## SCO0199 (Alcohol dehydrogenase) in Streptomyces coelicolor

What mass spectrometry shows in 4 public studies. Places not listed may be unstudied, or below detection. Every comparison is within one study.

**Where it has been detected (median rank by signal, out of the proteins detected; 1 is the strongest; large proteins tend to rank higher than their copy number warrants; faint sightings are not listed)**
cultured cells | rank 590 of 1800 (2 studies, 440 to 730)

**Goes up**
65 h vs 33 h after inoculation (after vs before phosphate depletion) [mycelium of Streptomyces coelicolor M1152 from batch fermentations]: 2× (n=3)
strain 2H1A vs wild type [Streptomyces coelicolor colonies grown on SFM agar]: 4.7× (n=3)
strain 2H1I vs wild type [Streptomyces coelicolor colonies grown on SFM agar]: 24× (n=3)
strain 8H1B vs wild type [Streptomyces coelicolor colonies grown on SFM agar]: 32× (n=3)
strain 9H1A vs wild type [Streptomyces coelicolor colonies grown on SFM agar]: 4.8× (n=3)
strain 9H1B vs wild type [Streptomyces coelicolor colonies grown on SFM agar]: 31× (n=3)

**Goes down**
atrA overexpression vs empty vector, both in scbA deletion strain, 27 h [Streptomyces coelicolor A3(2) scbA deletion strains grown on solid 79NG medium]: 6.2× (n=3)